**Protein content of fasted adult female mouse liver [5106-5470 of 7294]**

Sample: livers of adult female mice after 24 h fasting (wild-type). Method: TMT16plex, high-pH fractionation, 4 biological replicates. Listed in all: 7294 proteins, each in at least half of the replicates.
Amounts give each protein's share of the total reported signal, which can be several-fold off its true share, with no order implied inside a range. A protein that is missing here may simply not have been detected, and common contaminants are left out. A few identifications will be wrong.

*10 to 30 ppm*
- Aagab [Q8R2R3]
- Abcd4 [O89016]
- Abi3 [Q8BYZ1]
- Abitram [Q80ZQ9]
- Abt1 [Q9QYL7]
- Adam17 [Q9Z0F8]
- Adarb1 [Q91ZS8]
- Adgre1 [Q61549]
- Ahcyl2 [Q68FL4]
- AI182371 [A0A2I3BRQ1]
- Aldh3b1 [Q80VQ0]
- Alg13 [Q9D8C3]
- Anapc4 [Q91W96]
- Ang [P21570]
- Ankmy2 [Q3TPE9]
- Ankrd17 [Q99NH0]
- Ankrd27 [Q3UMR0]
- Ankzf1 [Q80UU1]
- Ano6 [Q6P9J9]
- Arap3 [Q8R5G7]
- Arhgef37 [A1IGU4]
- Arid1b [E9Q4N7]
- Arl6ip1 [Q9JKW0]
- Arl6ip4 [Q9JM93]
- Arl8b [Q9CQW2]
- Arsa [P50428]
- Asap2 [Q7SIG6]
- Ascc1 [Q9D8Z1]
- Aspa [Q8R3P0]
- Atraid [Q6PGD0]
- Aven [Q9D9K3]
- Bax [Q07813]
- Baz2a [Q91YE5]
- Bcam [Q9R069]
- Bloc1s5 [Q8R015]
- Bltp1 [A2AAE1]
- Bltp2 [Q5SYL3]
- Bltp3a [B2KF50]
- Blzf1 [Q8R2X8]
- Bmp1 [P98063]
- Bola2 [Q8BGS2]
- Borcs5 [Q9D920]
- Bptf [E9Q6A7]
- Brat1 [Q8C3R1]
- C1qb [P14106]
- Cactin [Q9CS00]
- Cacul1 [Q8R0X2]
- Cadm3 [Q99N28]
- Camlg [P49070]
- Card19 [Q9D1I2]
- Ccdc134 [Q8C7V8]
- Cd14 [P10810]
- Cd74 [P04441]
- Cdc23 [Q8BGZ4]
- Cdc27 [A2A6Q5]
- Cdk12 [Q14AX6]
- Cep170 [Q6A065]
- Ces1b [D3Z5G7]
- Cfap20 [Q8BTU1]
- Chchd4 [Q8VEA4]
- Cnnm3 [Q32NY4]
- Cnot11 [Q9CWN7]
- Cnot4 [Q8BT14]
- Coa6 [Q8BGD8]
- Cobl [Q5NBX1]
- Coch [Q62507]
- Col5a1 [O88207]
- Commd9 [Q8K2Q0]
- Cox20 [Q9D7J4]
- Cox7c [P17665]
- Cpt1b [Q924X2]
- Cry2 [Q9R194]
- Ctbs [Q8R242]
- Cutal [Q9D1U5]
- Cxcl12 [P40224]
- Cyb5d2 [Q5SSH8]
- Cyld [Q80TQ2]
- Cyp2b13 [A6H6J2]
- Dab2ip [Q3UHC7]
- Daglb [Q91WC9]
- Dcaf13 [Q6PAC3]
- Dcaf5 [Q80T85]
- Degs1 [O09005]
- Depdc7 [Q91WS7]
- Dgkq [Q6P5E8]
- Dgkz [Q80UP3]
- Dhrsx [Q8VBZ0]
- Dmtn [Q9WV69]
- Dnajc30 [P59041]
- Dnajc9 [Q91WN1]
- Dnm3 [Q8BZ98]
- Dock6 [Q8VDR9]
- Dph2 [Q9CR25]
- Dr1 [Q91WV0]
- Edc3 [Q8K2D3]
- Eed [Q921E6]
- Efcab5 [A0JP43]
- Efnb1 [P52795]
- Elane [Q3UP87]
- Elp4 [Q9ER73]
- Endod1 [Q8C522]
- Enoph1 [Q8BGB7]
- Enpp6 [Q8BGN3]
- Eny2 [Q9JIX0]
- Eogt [Q8BYW9]
- Epb41l3 [Q9WV92]
- Ercc3 [P49135]
- Esrra [O08580]
- Exosc4 [Q921I9]
- Extl2 [Q9ES89]
- Fam177a1 [Q8BR63]
- Fam20c [Q5MJS3]
- Fam76a [Q922G2]
- Fas [P25446]
- Fastkd5 [Q7TMV3]
- Fbln1 [Q08879]
- Fbxl20 [Q9CZV8]
- Fer [P70451]
- Fgr [P14234]
- FRRS1 [Q8K385]
- Fuom [Q8R2K1]
- Gca [Q8VC88]
- Gfap [P03995]
- Gimap9 [G3X987]
- Gm45808 [A0A1B0GSH8]
- Gmfg [Q9ERL7]
- Gng12 [Q9DAS9]
- Golm1 [Q91XA2]
- Gp1ba [O35930]
- Gpn1 [Q8VCE2]
- Gpr89 [Q8BS95]
- Gprc6a [Q8K4Z6]
- Gsdme [Q9Z2D3]
- H2ax [P27661]
- Hck [P08103]
- Hdac7 [Q8C2B3]
- Hdgfl3 [Q9JMG7]
- Hemk2 [Q6SKR2]
- Hyal1 [Q91ZJ9]
- Iap [P03975]
- Ier3ip1 [Q9CR20]
- Ighv5-9-1 [A0A0A6YVS4]
- Igkv1-135 [A0A0B4J1H7]
- Igkv2-137 [P01630]
- Igkv8-28 [A0A075B5N3]
- Il1rn [P25085]
- Ino80 [Q6ZPV2]
- Inpp4a [Q9EPW0]
- Ints14 [Q8R3P6]
- Irf2bp2 [E9Q1P8]
- Isca1 [Q9D924]
- Itga2 [Q62469]
- Itgam [P05555]
- Jagn1 [Q5XKN4]
- Kiaa2013 [Q91X21]
- Kif3a [P28741]
- Klhdc2 [Q4G5Y1]
- Klhl22 [Q99JN2]
- Kptn [Q8VCX6]
- Leng1 [Q9DB98]
- Llgl1 [Q80Y17]
- Lmtk2 [Q3TYD6]
- Lpl [P11152]
- Lrrc8c [Q8R502]
- Lxn [P70202]
- Ly75 [Q60767]
- Lyrm4 [Q8K215]
- Maco1 [Q7TQE6]
- Mal2 [Q8BI08]
- Map1lc3b [Q9CQV6]
- Map2k5 [Q9WVS7]
- Mapk12 [O08911]
- Marf1 [Q8BJ34]
- Mark2 [Q05512]
- Masp1 [P98064]
- Mcm3 [P25206]
- Mcm3ap [Q9WUU9]
- Med1 [Q925J9]
- Med27 [Q9DB40]
- Mfsd3 [Q5U419]
- Mical3 [Q8CJ19]
- Micu2 [Q8CD10]
- Mknk1 [O08605]
- Mnat1 [P51949]
- Morc3 [F7BJB9]
- Morf4l2 [Q9R0Q4]
- Mpp7 [Q8BVD5]
- Mrpl18 [Q9CQL5]
- Mrpl55 [Q9CZ83]
- Mrpl57 [Q9CQF8]
- Mrps12 [O35680]
- Mrps18c [Q8R2L5]
- Mtg2 [A2AFK4]
- Mtres1 [Q9CQF4]
- Mtx3 [D3YTP3]
- Naa20 [P61600]
- Nagpa [Q8BJ48]
- Naip2/Naip1 [Q9QUK4]
- Nat9 [Q3UG98]
- Nbeal2 [Q6ZQA0]
- Nbn [Q9R207]
- Nbr1 [P97432]
- Ncald [Q91X97]
- Ncbp2as2 [A0A0J9YTR2]
- Ncbp3 [Q8BZR9]
- Ncf4 [P97369]
- Ncor2 [Q9WU42]
- Ndufa1 [O35683]
- Nectin1 [Q9JKF6]
- Nedd1 [P33215]
- Nelfcd [Q922L6]
- Nes [Q6P5H2]
- Nfx1 [B1AY10]
- Nfyb [P63139]
- Nfyc [P70353]
- Ngdn [Q9DB96]
- Nin [Q61043]
- Nol8 [Q3UHX0]
- Nosip [Q9D6T0]
- Nsa2 [Q9CR47]
- Nubp2 [Q9R061]
- Oxa1l [Q8BGA9]
- Pak4 [Q8BTW9]
- Palm [Q9Z0P4]
- Pan2 [Q8BGF7]
- Pard6b [Q9JK83]
- Parvb [Q9ES46]
- Pcid2 [Q8BFV2]
- Pde8a [O88502]
- Pdgfra [P26618]
- Pdpr [Q7TSQ8]
- Per1 [O35973]
- Pgm5 [Q8BZF8]
- Pigu [Q8K358]
- Pih1d1 [Q9CQJ2]
- Pikfyve [Q9Z1T6]
- Pitpnm1 [O35954]
- Plcb1 [Q9Z1B3]
- Plcl2 [Q8K394]
- Pld1 [Q9Z280]
- Pld2 [P97813]
- Pld3 [O35405]
- Pofut1 [Q91ZW2]
- Polr1a [O35134]
- Polr1c [P52432]
- Polr1g [Q76KJ5]
- Polr3a [B2RXC6]
- Pomt2 [Q8BGQ4]
- Ppara [P23204]
- Ppp1r11 [Q8K1L5]
- Ppp1r12b [Q8BG95]
- Ppp2r3a [B2RXC8]
- Ppt2 [O35448]
- Pptc7 [Q6NVE9]
- Prkd3 [Q8K1Y2]
- Prkrip1 [Q9CWV6]
- Prrc2b [Q7TPM1]
- Pxdn [Q3UQ28]
- Uncharacterized protein KIAA1143 homolog (Q8K039)
- Rab13 [Q9DD03]
- Rab3d [P35276]
- Ranbp6 [Q8BIV3]
- Ranbp9 [P69566]
- Rasgrp2 [Q9QUG9]
- Rbm12b1 [Q80YR9]
- Rc3h1 [Q4VGL6]
- Rcbtb1 [Q6NXM2]
- Reln [Q60841]
- Retreg3 [Q9CQV4]
- Rfc1 [P35601]
- Rgs10 [Q9CQE5]
- Ripk2 [P58801]
- Ripk3 [Q9QZL0]
- Ripor1 [Q68FE6]
- Rnaseh2b [Q80ZV0]
- Rnf31 [Q924T7]
- Rpa3 [Q9CQ71]
- Rpp25l [Q99JH1]
- Rpp38 [Q80UU2]
- Rrp36 [Q3UFY0]
- Rrp8 [Q9DB85]
- S100a6 [P14069]
- Sap30bp [Q02614]
- Saysd1 [Q8K190]
- Scap [Q6GQT6]
- Sec31b [Q3TZ89]
- Serf2 [P84102]
- Sh3bp2 [Q06649]
- Sh3kbp1 [Q8R550]
- Shroom1 [Q5SX79]
- Slain2 [Q8CI08]
- Slc20a2 [Q80UP8]
- Slc25a30 [Q9CR58]
- Slc35a4 [A0A087WQH8]
- Slc38a4 [Q8R1S9]
- Slc39a4 [Q78IQ7]
- Smarcal1 [Q8BJL0]
- Smoc1 [Q8BLY1]
- Sms [P97355]
- Snrpe [P62305]
- Snx13 [Q6PHS6]
- Snx17 [Q8BVL3]
- Snx30 [Q8CE50]
- Snx33 [Q4VAA7]
- Spg21 [Q9CQC8]
- Spout1 [Q3UHX9]
- Ssu72 [Q9CY97]
- St3gal4 [Q91Y74]
- Stap2 [Q8R0L1]
- Stard4 [Q99JV5]
- Stk39 [Q9Z1W9]
- Sun1 [Q9D666]
- Tacc1 [Q6Y685]
- Tbx3/Tbx2 [P70324]
- Tecpr2 [Q3UH45]
- Tgfbrap1 [Q3UR70]
- Timm17a [Q9Z0V8]
- Tlcd2 [Q8VC26]
- Tlr3 [Q99MB1]
- Tmcc3 [Q8R310]
- Tmem143 [Q8VD26]
- Tmem175 [Q9CXY1]
- Tmem192 [Q9CXT7]
- Tmem201 [A2A8U2]
- Tmem208 [Q9CR96]
- Tmem238 [A9JSM3]
- Tmem59 [Q9QY73]
- Tmem9b [Q9JJR8]
- Tmppe [D3Z286]
- Tnks2 [Q3UES3]
- Tomm20 [Q9DCC8]
- Trappc10 [Q3TLI0]
- Trim33 [Q99PP7]
- Tsc2 [Q61037]
- Tsc22d2 [E9Q7M2]
- Tspan31 [Q9CQ88]
- Tsr2 [Q8C8T8]
- Tstd1 [E9PY03]
- Ttc13 [A0A1L1SSC7]
- Ttc32 [Q9DAC7]
- Ttc33 [Q9D6K7]
- Ttc39a [A2ACP1]
- Ttpal [Q9D3D0]
- Tusc2 [Q9WVF8]
- Tyw5 [A2RSX7]
- Ube2f [Q9CY34]
- Uckl1 [Q91YL3]
- Upp1 [P52624]
- Urb2 [E9Q7L1]
- Usp6nl [Q80XC3]
- Uxs1 [Q91XL3]
- Vcam1 [P29533]
- Vma22 [Q8VE99]
- Vps54 [Q5SPW0]
- Vti1b [O88384]
- Wdfy4 [E9Q2M9]
- Wdr18 [Q4VBE8]
- Wdr41 [Q3UDP0]
- Wfs1 [P56695]
- Xrcc1 [Q60596]
- Yap1 [P46938]
- Zc3h13 [E9Q784]
- Zcchc17 [Q9ESX4]
- Znf22 [Q9ERU3]
- Zng1 [Q8VEH6]